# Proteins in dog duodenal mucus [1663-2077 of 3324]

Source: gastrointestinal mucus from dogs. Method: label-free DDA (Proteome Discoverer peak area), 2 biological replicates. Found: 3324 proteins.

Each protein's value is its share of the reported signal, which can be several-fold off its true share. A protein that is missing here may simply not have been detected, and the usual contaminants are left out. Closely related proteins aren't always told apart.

1663. MMUT (Methylmalonyl-CoA mutase); 28 ppm
1664. J9P2T7 (Uncharacterized protein); 28 ppm
1665. DUSP3 (Dual specificity protein phosphatase); 27 ppm
1666. MRPL24 (Mitochondrial ribosomal protein L24); 27 ppm
1667. GPS1 (G protein pathway suppressor 1); 27 ppm
1668. HMGA1 (High mobility group protein HMG-I/HMG-Y); 27 ppm
1669. PDCD5 (Programmed cell death 5); 27 ppm
1670. COPS4 (COP9 signalosome subunit 4); 27 ppm
1671. TSFM (Elongation factor Ts, mitochondrial); 27 ppm
1672. SMC3 (Structural maintenance of chromosomes 3); 27 ppm
1673. STK26 (Serine/threonine kinase 26); 27 ppm
1674. TTC39B (Tetratricopeptide repeat domain 39B); 27 ppm
1675. DDHD2 (DDHD domain containing 2); 27 ppm
1676. TNPO2 (Transportin 2); 27 ppm
1677. DYNLT1 (Dynein light chain Tctex-type 1); 27 ppm
1678. TBL2 (Transducin beta like 2); 27 ppm
1679. SCRN2 (Secernin 2); 27 ppm
1680. ACACA (Acetyl-CoA carboxylase alpha); 27 ppm
1681. ASAH1 (N-acylsphingosine amidohydrolase 1); 27 ppm
1682. GPX2 (Glutathione peroxidase); 27 ppm
1683. AGPS (Alkylglycerone-phosphate synthase); 27 ppm
1684. LPIN3 (Lipin 3); 27 ppm
1685. CREB3L3 (cAMP responsive element binding protein 3 like 3); 27 ppm
1686. BTF3L4 (Transcription factor BTF3); 27 ppm
1687. SPTA1 (Spectrin alpha, erythrocytic 1); 27 ppm
1688. ACOX3 (Acyl-coenzyme A oxidase); 26 ppm
1689. SLC2A2 (Solute carrier family 2 member 2); 26 ppm
1690. CTPS2 (CTP synthase); 26 ppm
1691. NUP210 (Nucleoporin 210); 26 ppm
1692. DIAPH1 (Diaphanous related formin 1); 26 ppm
1693. A0A5F4C231 (Peroxiredoxin); 26 ppm
1694. CRKL (CRK like proto-oncogene, adaptor protein); 26 ppm
1695. MTA2 (Metastasis associated 1 family member 2); 26 ppm
1696. A0A5F4C4E1 (Amidohydro-rel domain-containing protein); 26 ppm
1697. CPSF6 (Cleavage and polyadenylation specific factor 6); 26 ppm
1698. GALNT6 (Polypeptide N-acetylgalactosaminyltransferase); 26 ppm
1699. PRRC1 (Proline rich coiled-coil 1); 26 ppm
1700. PRPSAP1 (Phosphoribosyl pyrophosphate synthetase associated protein 1); 26 ppm
1701. TRIM25 (Tripartite motif containing 25); 26 ppm
1702. RAVER1 (Uncharacterized protein); 26 ppm
1703. BZW2 (Basic leucine zipper and W2 domains 2); 26 ppm
1704. BZW1 (Basic leucine zipper and W2 domains 1); 26 ppm
1705. SLC13A2 (Solute carrier family 13 member 2); 26 ppm
1706. MGAT1 (Mannosyl (alpha-1,3-)-glycoprotein beta-1,2-N-acetylglucosaminyltransferase); 26 ppm
1707. PRPF40A (Pre-mRNA processing factor 40 homolog A); 26 ppm
1708. FBL (Fibrillarin); 26 ppm
1709. UPF1 (UPF1 RNA helicase and ATPase); 26 ppm
1710. SEC11A (Signal peptidase complex catalytic subunit SEC11); 26 ppm
1711. KPNA6 (Importin subunit alpha); 26 ppm
1712. LXN (Latexin); 26 ppm
1713. FARSB (Phenylalanyl-tRNA synthetase subunit beta); 26 ppm
1714. MBD2 (Methyl-CpG binding domain protein 2); 26 ppm
1715. BCO1 (Beta-carotene oxygenase 1); 26 ppm
1716. A0A5F4BUQ1 (DHFR domain-containing protein); 26 ppm
1717. RELA (RELA proto-oncogene, NF-kB subunit); 26 ppm
1718. TARS2 (Threonyl-tRNA synthetase 2, mitochondrial); 26 ppm
1719. S100A8 (S100 calcium binding protein A8); 26 ppm
1720. NENF (Neudesin neurotrophic factor); 26 ppm
1721. NCOA5 (Nuclear receptor coactivator 5); 26 ppm
1722. ETF1 (Uncharacterized protein); 25 ppm
1723. PPM1G (Protein phosphatase, Mg2+/Mn2+ dependent 1G); 25 ppm
1724. BROX (BRO1 domain and CAAX motif containing); 25 ppm
1725. AGMO (Alkylglycerol monooxygenase); 25 ppm
1726. LOC100684769 (IRG-type G domain-containing protein); 25 ppm
1727. KIAA0319L (KIAA0319 like); 25 ppm
1728. GBA (Glucosylceramidase); 25 ppm
1729. LANCL1 (LanC like 1); 25 ppm
1730. ATP6V1C1 (V-type proton ATPase subunit C); 25 ppm
1731. SRRT (Serrate, RNA effector molecule); 25 ppm
1732. PPM1B (Protein phosphatase, Mg2+/Mn2+ dependent 1B); 25 ppm
1733. TES (Testin); 25 ppm
1734. RALA (RAS like proto-oncogene A); 25 ppm
1735. ARPC1A (Actin-related protein 2/3 complex subunit); 25 ppm
1736. HIBADH (3-hydroxyisobutyrate dehydrogenase); 25 ppm
1737. EHD2 (EH domain containing 2); 25 ppm
1738. ELL (Peptidylprolyl isomerase); 25 ppm
1739. SON (Uncharacterized protein); 25 ppm
1740. FNTA (Farnesyltransferase, CAAX box, alpha); 25 ppm
1741. BUD31 (Uncharacterized protein); 25 ppm
1742. EPS8 (Epidermal growth factor receptor pathway substrate 8); 25 ppm
1743. AP3S1 (Adaptor related protein complex 3 subunit sigma 1); 25 ppm
1744. ATP6V1F (V-type proton ATPase subunit F); 25 ppm
1745. IYD (Iodotyrosine deiodinase); 25 ppm
1746. RAB21 (RAB21, member RAS oncogene family); 24 ppm
1747. AP3B1 (AP-3 complex subunit beta); 24 ppm
1748. OSBP (Oxysterol-binding protein); 24 ppm
1749. LPP (LIM domain containing preferred translocation partner in lipoma); 24 ppm
1750. PLAA (Phospholipase A2 activating protein); 24 ppm
1751. PRKACB (Protein kinase cAMP-activated catalytic subunit beta); 24 ppm
1752. EPN1 (Epsin 1); 24 ppm
1753. DDC (Dopa decarboxylase); 24 ppm
1754. LUC7L3 (LUC7 like 3 pre-mRNA splicing factor); 24 ppm
1755. XRN2 (5'-3' exoribonuclease); 24 ppm
1756. WBP2 (WW domain binding protein 2); 24 ppm
1757. EI24 (EI24 autophagy associated transmembrane protein); 24 ppm
1758. A0A5F4CCL4 (Uncharacterized protein); 24 ppm
1759. ASPH (Aspartate beta-hydroxylase); 24 ppm
1760. CISD2 (CDGSH iron sulfur domain 2); 24 ppm
1761. EMC2 (ER membrane protein complex subunit 2); 24 ppm
1762. FTH1 (Ferritin); 24 ppm
1763. MRPL37 (Mitochondrial ribosomal protein L37); 24 ppm
1764. EML2 (EMAP like 2); 24 ppm
1765. LLGL2 (LLGL scribble cell polarity complex component 2); 24 ppm
1766. LDHD (Lactate dehydrogenase D); 24 ppm
1767. ARL1 (ADP ribosylation factor like GTPase 1); 24 ppm
1768. SMARCD1 (SWI/SNF related, matrix associated, actin dependent regulator of chromatin, subfamily d, member 1); 24 ppm
1769. SDR16C5 (Short chain dehydrogenase/reductase family 16C member 5); 24 ppm
1770. TFAM (Transcription factor A, mitochondrial); 24 ppm
1771. DPYSL3 (Dihydropyrimidinase like 3); 23 ppm
1772. CLUH (Clustered mitochondria protein homolog); 23 ppm
1773. STAT3 (Signal transducer and activator of transcription); 23 ppm
1774. NT5C (5', 3'-nucleotidase, cytosolic); 23 ppm
1775. FAM3B (Family with sequence similarity 3 member B); 23 ppm
1776. PTGES2 (Prostaglandin E synthase 2); 23 ppm
1777. CDK5 (Cyclin dependent kinase 5); 23 ppm
1778. EIF1B (Eukaryotic translation initiation factor 1B); 23 ppm
1779. SRSF4 (Serine and arginine rich splicing factor 4); 23 ppm
1780. SOD3 (Superoxide dismutase); 23 ppm
1781. OLFM4 (Olfactomedin 4); 23 ppm
1782. HRAS (Uncharacterized protein); 23 ppm
1783. FAM151A (Family with sequence similarity 151 member A); 23 ppm
1784. LOC475497 (Uncharacterized protein); 23 ppm
1785. EVL (Enah/Vasp-like); 23 ppm
1786. LAMTOR3 (Late endosomal/lysosomal adaptor, MAPK and MTOR activator 3); 23 ppm
1787. THRAP3 (Thyroid hormone receptor associated protein 3); 23 ppm
1788. GNAS (Guanine nucleotide-binding protein G(s) subunit alpha); 23 ppm
1789. DDB1 (Damage specific DNA binding protein 1); 23 ppm
1790. CCDC88C (Coiled-coil domain containing 88C); 23 ppm
1791. PSMD5 (Uncharacterized protein); 23 ppm
1792. SEC16B (Protein transport protein sec16); 23 ppm
1793. CORO1C (Coronin); 23 ppm
1794. CA13 (Carbonic anhydrase); 23 ppm
1795. DHDH (Trans-1,2-dihydrobenzene-1,2-diol dehydrogenase); 23 ppm
1796. ARL8B (ADP ribosylation factor like GTPase 8B); 23 ppm
1797. COL6A3 (Collagen type VI alpha 3 chain); 22 ppm
1798. NAMPT (Nicotinamide phosphoribosyltransferase); 22 ppm
1799. CXADR (CXADR Ig-like cell adhesion molecule); 22 ppm
1800. POF1B (POF1B actin binding protein); 22 ppm
1801. TRPM4 (Transient receptor potential cation channel subfamily M member 4); 22 ppm
1802. OXA1L (OXA1L mitochondrial inner membrane protein); 22 ppm
1803. CDK6 (Cyclin dependent kinase 6); 22 ppm
1804. CDK9 (Cyclin dependent kinase 9); 22 ppm
1805. POLR2C (RNA polymerase II subunit C); 22 ppm
1806. ABHD16A (Abhydrolase domain containing 16A); 22 ppm
1807. USP15 (Ubiquitin carboxyl-terminal hydrolase); 22 ppm
1808. PRKAG1 (Protein kinase AMP-activated non-catalytic subunit gamma 1); 22 ppm
1809. ITGB2 (Integrin beta); 22 ppm
1810. RGN (Regucalcin); 22 ppm
1811. PLCD1 (Phosphoinositide phospholipase C); 22 ppm
1812. ITIH2 (Inter-alpha-trypsin inhibitor heavy chain 2); 22 ppm
1813. CFI (Complement factor I); 22 ppm
1814. ABCB10 (ATP binding cassette subfamily B member 10); 22 ppm
1815. ABHD3 (Abhydrolase domain containing 3); 22 ppm
1816. TRIP11 (Thyroid hormone receptor interactor 11); 22 ppm
1817. TPP2 (Tripeptidyl peptidase 2); 22 ppm
1818. DYRK3 (Dual specificity tyrosine phosphorylation regulated kinase 3); 22 ppm
1819. MCCC1 (Methylcrotonoyl-CoA carboxylase 1); 22 ppm
1820. IPO5 (Importin 5); 22 ppm
1821. TMX3 (Thioredoxin related transmembrane protein 3); 22 ppm
1822. RTCA (RNA 3'-terminal phosphate cyclase); 22 ppm
1823. MYO18A (Myosin XVIIIA); 21 ppm
1824. LOC100856570 (Trifunctional purine biosynthetic protein adenosine-3); 21 ppm
1825. ERBIN (Erbb2 interacting protein); 21 ppm
1826. ACTL6A (Actin like 6A); 21 ppm
1827. EIF3J (Eukaryotic translation initiation factor 3 subunit J); 21 ppm
1828. STUB1 (STIP1 homology and U-box containing protein 1); 21 ppm
1829. KLK1 (Peptidase S1 domain-containing protein); 21 ppm
1830. CAND2 (Cullin associated and neddylation dissociated 2 (putative)); 21 ppm
1831. NT5C3A (5'-nucleotidase); 21 ppm
1832. MRPL55 (Mitochondrial ribosomal protein L55); 21 ppm
1833. HMOX2 (Heme oxygenase 2); 21 ppm
1834. LUZP1 (Leucine zipper protein 1); 21 ppm
1835. WASF2 (Wiskott-Aldrich syndrome protein family member); 21 ppm
1836. BOLA2B (Uncharacterized protein); 21 ppm
1837. DKC1 (Dyskerin pseudouridine synthase 1); 21 ppm
1838. MAP2K1 (Mitogen-activated protein kinase kinase 1); 21 ppm
1839. SUGCT (Succinyl-CoA:glutarate-CoA transferase); 21 ppm
1840. PKP3 (Plakophilin 3); 21 ppm
1841. EIF2B2 (Eukaryotic translation initiation factor 2B subunit beta); 21 ppm
1842. EXOC3L4 (Exocyst complex component 3 like 4); 21 ppm
1843. HDAC2 (Histone deacetylase 2); 21 ppm
1844. MRPL15 (Mitochondrial ribosomal protein L15); 21 ppm
1845. BAIAP2L2 (BAI1 associated protein 2 like 2); 21 ppm
1846. SUPT5H (Transcription elongation factor SPT5); 21 ppm
1847. TIMM44 (Mitochondrial import inner membrane translocase subunit TIM44); 21 ppm
1848. TMED4 (Transmembrane p24 trafficking protein 4); 21 ppm
1849. TBCA (Tubulin-specific chaperone A); 21 ppm
1850. SLC45A2 (Solute carrier family 45 member 2); 21 ppm
1851. ARFGEF2 (ADP ribosylation factor guanine nucleotide exchange factor 2); 21 ppm
1852. MRPL44 (Mitochondrial ribosomal protein L44); 21 ppm
1853. MAPRE3 (Microtubule associated protein RP/EB family member 3); 21 ppm
1854. PARP1; 21 ppm
1855. IGBP1 (Immunoglobulin binding protein 1); 20 ppm
1856. NT5DC1 (5'-nucleotidase domain containing 1); 20 ppm
1857. EIF5B (Eukaryotic translation initiation factor 5B); 20 ppm
1858. VCPIP1 (Valosin containing protein interacting protein 1); 20 ppm
1859. LBR (Lamin B receptor); 20 ppm
1860. TSNAX (Uncharacterized protein); 20 ppm
1861. PON2 (Serum paraoxonase/arylesterase 2); 20 ppm
1862. RPRD1B (Regulation of nuclear pre-mRNA domain containing 1B); 20 ppm
1863. SLC36A1 (Solute carrier family 36 member 1); 20 ppm
1864. PCBD1 (Pterin-4 alpha-carbinolamine dehydratase 1); 20 ppm
1865. MRPL21 (Mitochondrial ribosomal protein L21); 20 ppm
1866. ATP6V1H (V-type proton ATPase subunit H); 20 ppm
1867. MAP2K2 (Dual-specificity mitogen-activated protein kinase kinase 2); 20 ppm
1868. CLPTM1 (CLPTM1 regulator of GABA type A receptor forward trafficking); 20 ppm
1869. VBP1 (Prefoldin subunit 3); 20 ppm
1870. RPL30 (Ribosomal_L7Ae domain-containing protein); 20 ppm
1871. SRP54 (Signal recognition particle 54 kDa protein); 20 ppm
1872. LARP1 (La ribonucleoprotein domain family member 1); 20 ppm
1873. HM13 (Histocompatibility minor 13); 20 ppm
1874. KRTCAP3 (Keratinocyte associated protein 3); 20 ppm
1875. APIP (Methylthioribulose-1-phosphate dehydratase); 20 ppm
1876. MAIP1 (Matrix AAA peptidase interacting protein 1); 20 ppm
1877. USP9X (UCH domain-containing protein); 20 ppm
1878. CKAP4 (Cytoskeleton associated protein 4); 20 ppm
1879. CTRL (Chymotrypsin like); 20 ppm
1880. GIP (Gastric inhibitory polypeptide); 19 ppm
1881. TNPO3 (Transportin 3); 19 ppm
1882. SNX4 (Sorting nexin 4); 19 ppm
1883. CKM (Creatine kinase M-type); 19 ppm
1884. DDX46 (DEAD-box helicase 46); 19 ppm
1885. UCHL1 (Ubiquitin carboxyl-terminal hydrolase); 19 ppm
1886. TLN2 (Talin 2); 19 ppm
1887. SMARCD2 (SWI/SNF related, matrix associated, actin dependent regulator of chromatin, subfamily d, member 2); 19 ppm
1888. DLA-79 (Ig-like domain-containing protein); 19 ppm
1889. RRAGB (Ras-related GTP-binding protein); 19 ppm
1890. PMPCB (Peptidase, mitochondrial processing beta subunit); 19 ppm
1891. CAPN2 (Calpain 2); 19 ppm
1892. GP2 (Pancreatic secretory granule membrane major glycoprotein GP2); 19 ppm
1893. A0A5F4D709 (Galectin); 19 ppm
1894. RPL35 (Ribosomal protein L35); 19 ppm
1895. EPX (Eosinophil peroxidase); 19 ppm
1896. SRSF10 (Serine and arginine rich splicing factor 10); 19 ppm
1897. CTSB (Cathepsin B); 19 ppm
1898. NRAS (Uncharacterized protein); 19 ppm
1899. ZMPSTE24 (CAAX prenyl protease); 19 ppm
1900. ATP5IF1 (ATP synthase inhibitory factor subunit 1); 19 ppm
1901. CORO7 (Coronin); 19 ppm
1902. MRPS22 (Uncharacterized protein); 19 ppm
1903. GALNT1 (Polypeptide N-acetylgalactosaminyltransferase); 19 ppm
1904. CAD (Carbamoyl-phosphate synthetase 2, aspartate transcarbamylase, and dihydroorotase); 19 ppm
1905. ABTB2 (Ankyrin repeat and BTB domain containing 2); 19 ppm
1906. METTL7A (Methyltransferase like 7A); 19 ppm
1907. IL18 (Interleukin-18); 19 ppm
1908. CUL1 (Cullin 1); 19 ppm
1909. GALNT12 (Polypeptide N-acetylgalactosaminyltransferase); 19 ppm
1910. VPS26B (VPS26, retromer complex component B); 19 ppm
1911. BUB3 (BUB3 mitotic checkpoint protein); 19 ppm
1912. ESRP1 (Epithelial splicing regulatory protein 1); 19 ppm
1913. LRRFIP1 (LRR binding FLII interacting protein 1); 19 ppm
1914. CCDC56 (Coiled-coil_56 domain-containing protein); 19 ppm
1915. DLA-DQA1 (Ig-like domain-containing protein); 19 ppm
1916. PSME3 (Proteasome activator subunit 3); 19 ppm
1917. CALD1 (Caldesmon 1); 19 ppm
1918. PNPT1 (Polyribonucleotide nucleotidyltransferase 1); 19 ppm
1919. MRPL40 (Mitochondrial ribosomal protein L40); 19 ppm
1920. A0A5F4CFV9 (PX domain-containing protein); 19 ppm
1921. RHOT1 (Mitochondrial Rho GTPase); 19 ppm
1922. COQ5 (2-methoxy-6-polyprenyl-1,4-benzoquinol methylase, mitochondrial); 19 ppm
1923. FKBP5 (Peptidylprolyl isomerase); 19 ppm
1924. GCN1 (GCN1 activator of EIF2AK4); 19 ppm
1925. AP3D1 (AP-3 complex subunit delta); 19 ppm
1926. CIB1 (Calcium and integrin binding 1); 19 ppm
1927. USP11 (Ubiquitin carboxyl-terminal hydrolase 11); 18 ppm
1928. TXNDC12 (Thioredoxin domain containing 12); 18 ppm
1929. FARSA (Phenylalanyl-tRNA synthetase subunit alpha); 18 ppm
1930. PHLPP2 (AP-1 complex subunit gamma); 18 ppm
1931. RBM8A (RNA-binding protein 8A); 18 ppm
1932. PLRG1 (Pleiotropic regulator 1); 18 ppm
1933. CGREF1 (Uncharacterized protein); 18 ppm
1934. NOP56 (NOP56 ribonucleoprotein); 18 ppm
1935. AGO2 (Protein argonaute-2); 18 ppm
1936. PUDP (Pseudouridine 5'-phosphatase); 18 ppm
1937. SYAP1 (Synapse associated protein 1); 18 ppm
1938. NUP93 (Nuclear pore complex protein Nup93); 18 ppm
1939. MCTS1 (Malignant T-cell-amplified sequence); 18 ppm
1940. MAPK14 (Mitogen-activated protein kinase); 18 ppm
1941. SSH3 (Slingshot protein phosphatase 3); 18 ppm
1942. PRKAA2 (Non-specific serine/threonine protein kinase); 18 ppm
1943. IPO7 (Importin 7); 18 ppm
1944. FKBP11 (Peptidylprolyl isomerase); 18 ppm
1945. DHRS1 (Dehydrogenase/reductase 1); 18 ppm
1946. COPS8 (CSN8_PSD8_EIF3K domain-containing protein); 18 ppm
1947. EIF3K (Eukaryotic translation initiation factor 3 subunit K); 18 ppm
1948. HINT1 (HIT domain-containing protein); 18 ppm
1949. MARS1 (Methionyl-tRNA synthetase); 18 ppm
1950. VAMP8 (Vesicle associated membrane protein 8); 18 ppm
1951. A0A5F4CMW1 (V-SNARE coiled-coil homology domain-containing protein); 18 ppm
1952. XPO1 (Exportin 1); 18 ppm
1953. UBA6 (Ubiquitin like modifier activating enzyme 6); 18 ppm
1954. SSRP1 (FACT complex subunit SSRP1); 18 ppm
1955. MTX1 (Metaxin 1); 18 ppm
1956. BCAT2 (Branched-chain-amino-acid aminotransferase); 18 ppm
1957. CMBL (Carboxymethylenebutenolidase homolog); 18 ppm
1958. AUP1 (AUP1 lipid droplet regulating VLDL assembly factor); 18 ppm
1959. STXBP2 (Syntaxin-binding protein 2); 18 ppm
1960. A0A5F4BV60 (Peptidyl-prolyl cis-trans isomerase); 18 ppm
1961. MRPS31 (Mitochondrial ribosomal protein S31); 18 ppm
1962. CHDH (Choline dehydrogenase); 18 ppm
1963. EPB41L2 (Erythrocyte membrane protein band 4.1 like 2); 18 ppm
1964. MYLK4 (Protein kinase domain-containing protein); 18 ppm
1965. MAPK8 (Mitogen-activated protein kinase); 18 ppm
1966. MAPK13 (Mitogen-activated protein kinase); 18 ppm
1967. HOOK2 (Hook microtubule tethering protein 2); 18 ppm
1968. ARFGAP3 (ADP ribosylation factor GTPase activating protein 3); 18 ppm
1969. IST1 (IST1 factor associated with ESCRT-III); 17 ppm
1970. MRPL41 (Mitochondrial ribosomal protein L41); 17 ppm
1971. USP10 (Ubiquitin carboxyl-terminal hydrolase); 17 ppm
1972. UFL1 (UFM1 specific ligase 1); 17 ppm
1973. PREB (Prolactin regulatory element binding); 17 ppm
1974. DEGS1 (Delta 4-desaturase, sphingolipid 1); 17 ppm
1975. SH3GL2 (SH3 domain containing GRB2 like 2, endophilin A1); 17 ppm
1976. PPP2R2A (Serine/threonine-protein phosphatase 2A 55 kDa regulatory subunit B); 17 ppm
1977. PKP2 (Plakophilin 2); 17 ppm
1978. ITPR3 (Inositol 1,4,5-trisphosphate receptor type 3); 17 ppm
1979. CAPN5 (Calpain 5); 17 ppm
1980. CDK20 (Cyclin dependent kinase 20); 17 ppm
1981. FLAD1 (FAD synthase); 17 ppm
1982. FGR (Tyrosine-protein kinase); 17 ppm
1983. CSTF2 (Cleavage stimulation factor subunit 2); 17 ppm
1984. PRKCA (Protein kinase C); 17 ppm
1985. UNC45A (Unc-45 myosin chaperone A); 17 ppm
1986. BRCC3 (BRCA1/BRCA2-containing complex subunit 3); 17 ppm
1987. CBX3 (Chromobox 3); 17 ppm
1988. SMC1A (Structural maintenance of chromosomes protein); 17 ppm
1989. CYP1A1 (Cytochrome P450 1A1); 17 ppm
1990. PDHX (Dihydrolipoamide acetyltransferase component of pyruvate dehydrogenase complex); 17 ppm
1991. RANBP2 (RAN binding protein 2); 17 ppm
1992. J9P1K6 (RRM domain-containing protein); 17 ppm
1993. DCXR (Dicarbonyl and L-xylulose reductase); 17 ppm
1994. A0A5F4CXX4 (Mitochondrial import inner membrane translocase subunit TIM23); 17 ppm
1995. ANK3 (Ankyrin 3); 17 ppm
1996. ARMC10 (Armadillo repeat containing 10); 17 ppm
1997. VPS28 (Vacuolar protein sorting-associated protein 28 homolog); 17 ppm
1998. MYO1C (Myosin IC); 17 ppm
1999. NXF1 (Nuclear RNA export factor 1); 17 ppm
2000. FCSK (Fucose kinase); 17 ppm
2001. EIF4B (Eukaryotic translation initiation factor 4B); 17 ppm
2002. PGA (Pepsin A); 16 ppm
2003. LAMC1 (Laminin subunit gamma 1); 16 ppm
2004. CDK18 (Cyclin dependent kinase 18); 16 ppm
2005. EIF4G2 (Eukaryotic translation initiation factor 4 gamma 2); 16 ppm
2006. LOC100856005 (DH domain-containing protein); 16 ppm
2007. LYN (Tyrosine-protein kinase); 16 ppm
2008. SMARCA4 (SWI/SNF related, matrix associated, actin dependent regulator of chromatin, subfamily a, member 4); 16 ppm
2009. RHEB (Ras homolog, mTORC1 binding); 16 ppm
2010. TDRD7 (Tudor domain-containing protein 7); 16 ppm
2011. SF1 (Splicing factor 1); 16 ppm
2012. MRPL39 (Mitochondrial ribosomal protein L39); 16 ppm
2013. PPP5C (Serine/threonine-protein phosphatase); 16 ppm
2014. TRAM1 (Translocating chain-associated membrane protein 1); 16 ppm
2015. CASK (Calcium/calmodulin dependent serine protein kinase); 16 ppm
2016. SRSF6 (Serine and arginine rich splicing factor 6); 16 ppm
2017. PDAP1 (PDGFA associated protein 1); 16 ppm
2018. MRPL11 (Mitochondrial ribosomal protein L11); 16 ppm
2019. A0A0A0MPE3 (IRG-type G domain-containing protein); 16 ppm
2020. VTA1 (Vesicle trafficking 1); 16 ppm
2021. PALLD (Palladin, cytoskeletal associated protein); 16 ppm
2022. RAF1 (Raf-1 proto-oncogene, serine/threonine kinase); 16 ppm
2023. LCK (Tyrosine-protein kinase); 16 ppm
2024. RBP4 (Retinol binding protein 4); 16 ppm
2025. OSBPL1A (Oxysterol-binding protein); 16 ppm
2026. DAPK3 (Death associated protein kinase 3); 16 ppm
2027. ACAT2 (Acetyl-CoA acetyltransferase 2); 16 ppm
2028. BPHL (Biphenyl hydrolase like); 16 ppm
2029. UAP1 (UDP-N-acetylglucosamine pyrophosphorylase 1); 16 ppm
2030. STARD10 (StAR related lipid transfer domain containing 10); 16 ppm
2031. INPP1 (Inositol polyphosphate-1-phosphatase); 16 ppm
2032. CCDC58 (Coiled-coil domain containing 58); 16 ppm
2033. NELFCD (Negative elongation factor complex member C/D); 16 ppm
2034. FCGRT (Fc fragment of IgG receptor and transporter); 16 ppm
2035. HCK (Tyrosine-protein kinase); 16 ppm
2036. ECHDC3 (Enoyl-CoA hydratase domain containing 3); 16 ppm
2037. ALAD (Delta-aminolevulinic acid dehydratase); 16 ppm
2038. FABP3 (Fatty acid binding protein 3); 16 ppm
2039. PRKAA1 (Non-specific serine/threonine protein kinase); 16 ppm
2040. RAB23 (RAB23, member RAS oncogene family); 16 ppm
2041. RAB22A (Ras-related protein Rab-22A); 16 ppm
2042. ERO1A (Endoplasmic reticulum oxidoreductase 1 alpha); 16 ppm
2043. SEC24D (SEC24 homolog D, COPII coat complex component); 15 ppm
2044. TMEM165 (Transmembrane protein 165); 15 ppm
2045. FERMT2 (Fermitin family member 2); 15 ppm
2046. ACTR1B (Actin related protein 1B); 15 ppm
2047. ITIH4 (Inter-alpha-trypsin inhibitor heavy chain 4); 15 ppm
2048. ST14 (Suppression of tumorigenicity 14); 15 ppm
2049. SLC5A11 (Solute carrier family 5 member 11); 15 ppm
2050. LRBA (LPS responsive beige-like anchor protein); 15 ppm
2051. HK1 (Hexokinase 1); 15 ppm
2052. TSPAN15 (Tetraspanin); 15 ppm
2053. MRPL23 (Uncharacterized protein); 15 ppm
2054. CSK (Tyrosine-protein kinase); 15 ppm
2055. USP4 (Ubiquitin carboxyl-terminal hydrolase); 15 ppm
2056. KCTD12 (Potassium channel tetramerization domain containing 12); 15 ppm
2057. LRRFIP2 (LRR binding FLII interacting protein 2); 15 ppm
2058. PPP1R12A (Protein phosphatase 1 regulatory subunit); 15 ppm
2059. DGKA (Diacylglycerol kinase); 15 ppm
2060. SUPT16H (SPT16 homolog, facilitates chromatin remodeling subunit); 15 ppm
2061. ESYT2 (Extended synaptotagmin 2); 15 ppm
2062. TOM1 (Target of myb1 membrane trafficking protein); 15 ppm
2063. MAPK9 (Mitogen-activated protein kinase); 15 ppm
2064. CLYBL (Citrate lyase beta like); 15 ppm
2065. KTN1 (Kinectin 1); 15 ppm
2066. PFDN5 (Uncharacterized protein); 15 ppm
2067. OAS2 (2'-5'-oligoadenylate synthetase 2); 15 ppm
2068. NAA15 (N(alpha)-acetyltransferase 15, NatA auxiliary subunit); 15 ppm
2069. NFS1 (Aminotran_5 domain-containing protein); 15 ppm
2070. ATG4B (Cysteine protease); 15 ppm
2071. VPS13C (Vacuolar protein sorting 13 homolog C); 15 ppm
2072. SPTLC2 (Serine palmitoyltransferase long chain base subunit 2); 15 ppm
2073. EHD4 (EH domain containing 4); 15 ppm
2074. WASHC2C (CAP-ZIP_m domain-containing protein); 15 ppm
2075. DNAJA3 (DnaJ heat shock protein family (Hsp40) member A3); 15 ppm
2076. NUP160 (Nucleoporin 160); 15 ppm
2077. SERPINH1 (Serpin family H member 1); 15 ppm